**Ptprk – protein-tyrosine-phosphatase, Rattus norvegicus**

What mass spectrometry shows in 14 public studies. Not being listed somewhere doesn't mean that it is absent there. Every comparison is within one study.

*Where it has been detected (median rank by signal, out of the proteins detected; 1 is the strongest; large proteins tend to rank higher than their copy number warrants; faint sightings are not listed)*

• urine: #1100 of 1900 (1 study)
• prostate: #2200 of 3900 (1 study)
• submandibular gland: #2600 of 4700 (1 study)
• kidney: #3400 of 7600 (2 studies, 2800 to 4100)
• frontal cortex: #3400 of 6700 (1 study)
• neurointermediate lobe of pituitary: #4000 of 7800 (1 study)
• INS-1E cells: #5100 of 10000 (1 study)
• heart: #4400 of 6700 (1 study)
• kidney tubules: #4100 of 5900 (1 study)
• heart primordium: #4700 of 7200 (1 study)
• hippocampus: #5400 of 8900 (2 studies, 5200 to 5600)

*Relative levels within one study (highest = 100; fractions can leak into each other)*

• fractions of INS-1E cells: nucleus 100, membranes 51, whole 35, cytoplasm 12

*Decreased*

• hearts of young Sprague-Dawley rats, males and females pooled; doxorubicin vs saline: 1.7× (n=6)
• neonatal rat ventricular myocytes in culture; Tbx18 transduction vs GFP transduction: 1.9× (n=5)

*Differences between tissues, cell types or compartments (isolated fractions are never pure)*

• Rattus norvegicus INS-1E cells; cytoplasm vs total lysate: 3.6× lower (n=3)
• Rattus norvegicus INS-1E cells; nucleus vs total lysate: 2.7× higher (n=3)